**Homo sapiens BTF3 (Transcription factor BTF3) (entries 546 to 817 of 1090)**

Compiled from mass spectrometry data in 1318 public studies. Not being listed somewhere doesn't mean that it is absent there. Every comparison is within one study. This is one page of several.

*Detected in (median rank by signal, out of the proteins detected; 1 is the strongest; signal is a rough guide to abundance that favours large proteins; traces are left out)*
colon — rank 1300 of 4300 (6 studies, 960 to 3000)
skin — rank 1200 of 3400 (7 studies, 880 to 1800)
CD8+ T cells — rank 970 of 2400 (4 studies, 560 to 1800)
sputum — rank 860 of 1800 (1 study)
PNT1A cells — rank 1500 of 5300 (1 study)
valve interstitial cells — rank 1800 of 7600 (1 study)
UPMD2 cells — rank 1100 of 3200 (1 study)
RERF-LC-KJ cells — rank 1200 of 3300 (1 study)
AML cells — rank 1600 of 5800 (4 studies, 1300 to 1900)
iPSC-derived cardiac cells — rank 1700 of 6800 (1 study)
ovarian carcinoma — rank 1400 of 4400 (1 study)
astrocytes — rank 1300 of 4000 (3 studies, 1100 to 1300)
gingival epithelial cells — rank 700 of 1100 (1 study)
intestinal organoid monolayers (Homo sapiens with microbial community) — rank 1700 of 6300 (1 study)
cardiac organoids — rank 1500 of 5200 (2 studies, 1300 to 1700)
pancreatic islets — rank 1400 of 4700 (3 studies, 1200 to 3600)
HCC38 cells — rank 650 of 960 (1 study)
myocardium — rank 1600 of 6000 (1 study)
saliva — rank 720 of 1200 (1 study)
LGG275 astrocytoma cells — rank 1500 of 5300 (1 study)
HaCaT cells (Homo sapiens with Human alphaherpesvirus 1) — rank 1600 of 5800 (1 study)
colorectal tumor — rank 1500 of 5100 (4 studies, 1100 to 2800)
RD cells (Homo sapiens with Enterovirus A71) — rank 1100 of 2600 (1 study)
C-33 A cells — rank 790 of 1400 (1 study)
RMG-1 cells — rank 1100 of 2500 (1 study)
HCA2 fibroblasts — rank 950 of 2000 (1 study)
jejunal enteroids — rank 1800 of 6700 (1 study)
differentiated neural progenitor cells — rank 1700 of 5900 (1 study)
NCH82 cells — rank 1100 of 2600 (1 study)
umbilical cord blood — rank 1000 of 2200 (1 study)
PeTa cells — rank 1300 of 3700 (1 study)
pancreatic tumor — rank 2000 of 8200 (2 studies, 1600 to 2300)
left atrium — rank 1600 of 5300 (1 study)
ovarian tumor — rank 1900 of 7300 (3 studies, 1600 to 1900)
3D bone model — rank 1300 of 3300 (1 study)
cerebral organoids — rank 1600 of 5400 (9 studies, middle half 1300 to 1800)
telencephalic organoids — rank 1700 of 5900 (1 study)
colon goblet cells — rank 1800 of 6800 (1 study)
reticulocytes — rank 760 of 1200 (1 study)
LN-18 cells — rank 1100 of 2300 (1 study)
lung adenocarcinoma cells — rank 1900 of 7100 (2 studies, 1600 to 2200)
Huh7 cells (Homo sapiens with MERS coronavirus) — rank 1800 of 6900 (1 study)
iPSC-derived podocytes — rank 1300 of 3400 (1 study)
peripheral blood mononuclear cells — rank 1700 of 6100 (4 studies, 980 to 3100)
HSMM-C3 cells — rank 1400 of 4100 (1 study)
OMM2.3 cells — rank 1300 of 3300 (1 study)
iPSC-derived neural cells — rank 2000 of 8300 (1 study)
SNU-423 cells — rank 1800 of 6600 (1 study)
WaGa cells (Homo sapiens with Merkel cell polyomavirus) — rank 1500 of 4200 (1 study)
ES-2 cells — rank 1600 of 4800 (1 study)
BT-549 cells — rank 1800 of 5900 (4 studies, 1200 to 2200)
differentiated SH-SY5Y cells — rank 840 of 1300 (1 study)
spleen — rank 1300 of 3200 (1 study)
jejunal enterocytes — rank 1800 of 6200 (1 study)
UPMM3 cells — rank 1300 of 3200 (1 study)
Merkel cell carcinoma xenograft tumor (Homo sapiens with Mus musculus) — rank 2400 of 11000 (1 study)
iPSC-derived midbrain dopaminergic neurons — rank 1900 of 6800 (2 studies, 1700 to 2200)
proximal tubular epithelial cells — rank 1900 of 6400 (1 study)
Panc 10.05 cells — rank 1700 of 5500 (1 study)
monocyte-derived macrophages — rank 1800 of 5700 (7 studies, 530 to 2500)
AML blasts — rank 1800 of 5800 (2 studies, 1200 to 2400)
hepatic stellate cells — rank 1900 of 6400 (1 study)
paraganglioma — rank 1400 of 3500 (1 study)
granulosa cells — rank 1500 of 4000 (4 studies, 980 to 3400)
epidermal keratinocytes — rank 1200 of 2600 (2 studies, 290 to 2200)
prefrontal cortex — rank 2200 of 8500 (1 study)
pancreas — rank 1600 of 4500 (5 studies, 1500 to 3100)
UPMM2 cells — rank 1300 of 3000 (1 study)
MCF7-TR cells — rank 870 of 1300 (1 study)
amniotic fluid cells — rank 1300 of 2700 (1 study)
liver microtissues — rank 890 of 1300 (1 study)
brown adipocytes — rank 1400 of 3100 (1 study)
lung — rank 1900 of 5800 (5 studies, 1400 to 3500)
lung tumor — rank 1600 of 4100 (4 studies, 1000 to 2100)
NCI-H660 cells — rank 2400 of 9500 (1 study)
femoral artery — rank 1500 of 3600 (1 study)
sonicate fluid — rank 1300 of 2700 (1 study)
iPSC-derived astrocytes — rank 2100 of 6800 (4 studies, 1300 to 3500)
epidermis — rank 1100 of 1800 (2 studies, 670 to 1500)
NCI-H292 cells — rank 1100 of 2000 (1 study)
endothelial cells — rank 1700 of 4300 (1 study)
iPSC-derived neural stem cells — rank 990 of 1500 (1 study)
internal thoracic artery endothelial cells — rank 1400 of 3000 (1 study)
iPSC-derived macrophages — rank 1900 of 5300 (3 studies, 1200 to 3600)
hepatocyte spheroids — rank 1500 of 3200 (3 studies, 810 to 1700)
skin tumor — rank 2100 of 6500 (1 study)
neural stem cells — rank 2400 of 8400 (2 studies, 1100 to 3700)
liver spheroids — rank 2000 of 5900 (1 study)
blood — rank 1500 of 3400 (1 study)
left ventricle — rank 1900 of 5000 (5 studies, 1300 to 3400)
MEG-01 cells — rank 2200 of 7300 (2 studies, 1400 to 3100)
ascending colon — rank 1300 of 2300 (1 study)
bone marrow mesenchymal stromal cells — rank 1800 of 4800 (2 studies, 1800 to 1900)
primary hepatocytes — rank 1900 of 4900 (3 studies, 790 to 1900)
circulating osteoprogenitor cells — rank 1400 of 2900 (1 study)
iPSC-derived neural stem cells (Homo sapiens with Dengue virus) — rank 1000 of 1500 (1 study)
gingival fibroblasts (Homo sapiens with Human alphaherpesvirus 1) — rank 1900 of 5200 (1 study)
neural stem cell spheroids — rank 1400 of 2600 (1 study)
iPSC-derived microglia — rank 2200 of 6500 (3 studies, 1200 to 2900)
LNCaP-abl cells — rank 1200 of 1900 (1 study)
type 1 skeletal muscle fibers — rank 1200 of 1900 (1 study)
RH36 cells — rank 1800 of 4300 (1 study)
H441 cells — rank 2400 of 7600 (3 studies, 1600 to 2400)
JHOC-5 cells — rank 2300 of 6900 (2 studies)
induced hepatocytes — rank 2100 of 5900 (1 study)
NCI-H23 cells — rank 2000 of 5400 (2 studies, 700 to 3400)
prostate — rank 1400 of 2500 (3 studies, 550 to 3400)
ventricular zone — rank 1400 of 2600 (1 study)
Hep3B2.1-7 cells — rank 2300 of 6600 (1 study)
skeletal muscle — rank 1300 of 2100 (5 studies, 870 to 3000)
N/TERT-1 keratinocytes — rank 2300 of 6900 (1 study)
colon mucosa — rank 1600 of 3300 (3 studies, 1200 to 3200)
intrahepatic cholangiocarcinoma cell lines — rank 1500 of 2700 (1 study)
appendix — rank 1300 of 2000 (1 study)
cerebral cortex — rank 2200 of 6200 (2 studies, 1800 to 2600)
MKL-1 cells (Homo sapiens with Merkel cell polyomavirus) — rank 1800 of 3900 (1 study)
macrophages — rank 1800 of 3900 (1 study)
pluripotent stem cell-derived neurons — rank 1800 of 4100 (1 study)
medulloblastoma — rank 2500 of 7700 (2 studies, 2200 to 2900)
low-density neutrophils — rank 1700 of 3200 (1 study)
kidney cortex — rank 2000 of 4600 (2 studies, 1800 to 2200)
bronchoalveolar lavage fluid — rank 1300 of 2000 (1 study)
placental villi — rank 1700 of 3200 (1 study)
aortic smooth muscle cells — rank 2100 of 5300 (1 study)
anus — rank 1500 of 2600 (1 study)
skeletal muscle fibers — rank 1300 of 2000 (5 studies, 390 to 1500)
IGROV1 cells — rank 2100 of 5200 (1 study)
iPSC-derived cortical neurons — rank 2200 of 5500 (2 studies, 1500 to 2800)
osteoblasts — rank 2500 of 7100 (1 study)
placental villi (Homo sapiens with Zika virus) — rank 1700 of 3200 (1 study)
exocrine pancreas — rank 2300 of 5800 (2 studies, 2200 to 2300)
ABC-1 cells — rank 1700 of 3300 (1 study)
bone marrow stromal cells — rank 1600 of 2800 (2 studies, 900 to 2300)
intermediate monocytes — rank 1900 of 4100 (1 study)
type 2 skeletal muscle fibers — rank 1300 of 1900 (1 study)
cortical organoids — rank 2100 of 4900 (3 studies, 1800 to 3300)
liver — rank 2100 of 4800 (16 studies, middle half 1500 to 2600)
heart left ventricle — rank 2500 of 6800 (2 studies, 2400 to 2700)
right atrium — rank 2200 of 5200 (2 studies, 1500 to 3000)
pelvis bone marrow — rank 2300 of 5500 (1 study)
midbrain organoids — rank 2500 of 6300 (1 study)
thyroid gland — rank 2000 of 4100 (2 studies, 1400 to 2500)
RC-K8 cells — rank 2800 of 7800 (1 study)
ovary — rank 1900 of 3600 (2 studies, 1200 to 2500)
choroid plexus organoids — rank 2500 of 6300 (1 study)
subcutaneous adipose tissue — rank 2200 of 4800 (2 studies, 2000 to 2300)
synovial membrane — rank 2600 of 7000 (1 study)
carotid artery — rank 1500 of 2200 (1 study)
adrenal medulla — rank 1600 of 2400 (1 study)
D283 Med cells — rank 3100 of 9600 (1 study)
cortical neurons — rank 1500 of 2200 (1 study)
VM-Cub-1 cells — rank 1600 of 2400 (1 study)
UMRC-2 cells — rank 1600 of 2400 (1 study)
transplanted colon organoids — rank 2200 of 4700 (1 study)
brain organoids (Homo sapiens with Oropouche virus) — rank 2300 of 5200 (1 study)
infrarenal aorta — rank 1600 of 2300 (1 study)
medulloblastoma tumor — rank 2900 of 8300 (1 study)
adipocytes — rank 2000 of 3700 (2 studies, 1400 to 2500)
urothelial tumoroids — rank 2000 of 3800 (1 study)
NIH:OVCAR-3 cells — rank 2300 of 4900 (1 study)
liver metastasis — rank 2800 of 7000 (1 study)
placenta — rank 1600 of 2500 (1 study)
triple-negative breast cancer cells — rank 1600 of 2300 (1 study)
kidney tubulointerstitium — rank 2700 of 6800 (1 study)
glioblastoma primary cells — rank 1900 of 3200 (1 study)
THP-1 macrophages (Homo sapiens with Vaccinia virus) — rank 2800 of 7200 (1 study)
colorectal adenoma — rank 2400 of 5200 (2 studies, 1500 to 3300)
brain — rank 2500 of 5700 (2 studies, 2000 to 3000)
right ventricle myocardium — rank 1700 of 2600 (1 study)
Burkitt lymphoma tumor — rank 2300 of 4900 (1 study)
white matter — rank 2800 of 6900 (1 study)
SF188 cells — rank 1800 of 2800 (1 study)
pelvis — rank 2500 of 5400 (1 study)
jejunal mucosa — rank 2700 of 6400 (1 study)
frontal cortex — rank 2100 of 3700 (3 studies, 2000 to 2700)
kidney — rank 1900 of 3200 (5 studies, 1200 to 2500)
induced neurons — rank 2600 of 5900 (5 studies, 2100 to 3200)
heart — rank 1800 of 2800 (3 studies, 1100 to 2100)
cerebellum — rank 2100 of 3600 (2 studies, 1900 to 2400)
iris — rank 1900 of 2800 (1 study)
OVSAHO cells — rank 2500 of 5000 (1 study)
glioblastoma tumor — rank 2000 of 3100 (1 study)
dorsolateral prefrontal cortex — rank 1900 of 2800 (1 study)
chronic lymphocytic leukemia cells — rank 2300 of 4000 (2 studies, 1800 to 2800)
HLE-B3 cells — rank 2500 of 4600 (1 study)
intracellular in epithelial cells (Pseudomonas aeruginosa with Homo sapiens) — rank 2400 of 4200 (1 study)
skin mast cells — rank 2000 of 2900 (1 study)
bone marrow plasma cells — rank 2600 of 4900 (2 studies, 1100 to 4100)
BT40 cells — rank 2500 of 4600 (1 study)
ileum — rank 2200 of 3500 (1 study)
HFF cells infected with parasites (Toxoplasma gondii with Homo sapiens) — rank 2400 of 4000 (1 study)
skeletal muscle myotubes — rank 2200 of 3400 (2 studies, 2100 to 2300)
neutrophils — rank 2700 of 5000 (1 study)
thoracic aorta — rank 3200 of 6800 (1 study)
cardiac microtissue — rank 2300 of 3300 (1 study)
urothelial tumor cells — rank 2400 of 3700 (1 study)
honeycomb cyst airway — rank 2400 of 3500 (1 study)
soleus muscle — rank 3200 of 5800 (1 study)
vertebra bone marrow — rank 3100 of 5400 (1 study)
2-cell embryo — rank 3300 of 6100 (1 study)
patient-derived tumoroids — rank 3500 of 6600 (1 study)
adrenal gland — rank 3600 of 6300 (3 studies, 980 to 3900)
testis — rank 3500 of 5700 (1 study)
CaOV3 cells — rank 3300 of 5000 (1 study)
pleura — rank 3400 of 5500 (1 study)
interventricular septum — rank 3400 of 5400 (1 study)
hippocampal graft (Homo sapiens with Mus musculus) — rank 4300 of 7600 (1 study)
substantia nigra — rank 3600 of 5200 (1 study)
exocrine pancreas parenchyma — rank 3900 of 5900 (1 study)
placenta barrier model — rank 4400 of 7000 (1 study)
iPSC-derived dopaminergic neurons — rank 5500 of 8800 (1 study)

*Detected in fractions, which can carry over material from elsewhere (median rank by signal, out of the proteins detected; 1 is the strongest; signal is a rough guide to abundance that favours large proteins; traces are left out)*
HEK293F cells, cytoplasm — rank 160 of 5700 (1 study)
U2OS cells, microtubule-enriched residue — rank 150 of 2800 (1 study)
umbilical vein endothelial cells, mitochondria (Homo sapiens with Acinetobacter baumannii) — rank 150 of 2600 (1 study)
apoptotic bodies, extracellular vesicles — rank 150 of 2200 (1 study)
BLaER1 cells, chromatin — rank 220 of 4800 (1 study)
fibroblasts, organelles (Homo sapiens with Murine respirovirus) — rank 280 of 6700 (1 study)
fibroblasts, organelles — rank 320 of 6700 (1 study)
IMR-90 cells, soluble fraction — rank 340 of 7100 (1 study)
UL3 cells, acid-soluble proteins — rank 76 of 340 (1 study)
HEK293 cells, nucleus — rank 150 of 1200 (1 study)
HEK293 cells, cytosol — rank 280 of 3500 (1 study)
fibroblasts, cytosol (Homo sapiens with Murine respirovirus) — rank 400 of 5900 (1 study)
fibroblasts, cytosol — rank 430 of 6100 (1 study)
BEAS-2B cells, cytoplasm — rank 400 of 3800 (1 study)
HCT116 cells, membranes — rank 420 of 3800 (1 study)
HEK293 cells, nucleoplasm — rank 430 of 3700 (2 studies, 360 to 500)
HEK293 cells, Sarkosyl-soluble fraction — rank 430 of 3300 (1 study)
HCT116 cells, culture medium — rank 380 of 2400 (2 studies, 170 to 590)
LS1034 cells, culture medium — rank 590 of 5700 (1 study)
KG-1a cells, SMA-resistant membranes — rank 400 of 2700 (1 study)
HEK293F cells, sucrose cushion pellet — rank 360 of 2000 (1 study)
HCT116 cells, cytoplasm — rank 450 of 3000 (2 studies, 260 to 650)
rhabdomyosarcoma cells, membranes — rank 580 of 4500 (1 study)
HD-MB03 cells, nucleus — rank 410 of 2200 (1 study)
MDA-MB-231 cells, cytosol — rank 580 of 4200 (1 study)
HCT116 cells, nucleus — rank 570 of 4100 (2 studies, 480 to 660)
Jurkat cells, nucleus — rank 390 of 1900 (1 study)
MDA-MB-231 cells, sheddome supernatant — rank 430 of 2100 (1 study)
iPSC-derived astrocytes, extracellular vesicles (Homo sapiens with JC polyomavirus) — rank 570 of 3600 (1 study)
HepG2 cells, culture medium — rank 320 of 1100 (1 study)
pancreatic cancer cell lines, cell surface — rank 580 of 3600 (1 study)
KM12L4a cells, culture medium — rank 510 of 2700 (1 study)
JEG-3 cells, extracellular vesicles (Homo sapiens with Zika virus) — rank 400 of 1600 (1 study)
THP-1 cells, culture medium — rank 440 of 2000 (1 study)
C-33 A cells, cytoplasm — rank 480 of 2300 (1 study)
A549 cells, nucleus — rank 390 of 1500 (1 study)
Caco-2 cells, culture medium — rank 450 of 2000 (1 study)
JEG-3 cells, extracellular vesicles — rank 400 of 1600 (1 study)
KU812 cells, RNA-binding proteome — rank 380 of 1400 (1 study)
substantia nigra, neuromelanin granules — rank 440 of 1800 (1 study)
HEK293F cells, nucleus — rank 780 of 5100 (1 study)
fibroblasts, mitochondria-enriched membranes — rank 600 of 3100 (1 study)
fibroblasts, nucleus (Homo sapiens with Murine respirovirus) — rank 930 of 6600 (1 study)
HEK293F cells, cytosol — rank 620 of 2900 (1 study)
fibroblasts, nucleus — rank 940 of 6600 (1 study)
HNSCC cell lines, culture medium — rank 670 of 3000 (1 study)
foreskin fibroblasts, cytoplasm — rank 940 of 5900 (1 study)
HEK293T cells, mitochondria — rank 650 of 2800 (1 study)
iPSC-derived astrocytes, extracellular vesicles — rank 750 of 3600 (1 study)
K562 cells, NP-40-soluble fraction — rank 940 of 5400 (1 study)
MIA PaCa-2 cells, culture medium — rank 660 of 2600 (2 studies, 550 to 770)
HEK293T cells, FUS droplets — rank 630 of 2400 (1 study)
trophectoderm stem cells, extracellular vesicles — rank 660 of 2300 (1 study)
MRC-5 cells, membranes — rank 740 of 2800 (1 study)
Jurkat cells, extracellular vesicles — rank 940 of 4600 (1 study)
glioblastoma cells, culture medium — rank 690 of 2400 (1 study)
pancreatic ductal adenocarcinoma cells, secretome — rank 810 of 3100 (1 study)
NGP cells, plasma membrane — rank 1100 of 5500 (1 study)
IMR-5 cells, plasma membrane — rank 980 of 4500 (1 study)
liver, microsomes — rank 930 of 3800 (1 study)
SW480 cells, culture medium — rank 1100 of 5100 (1 study)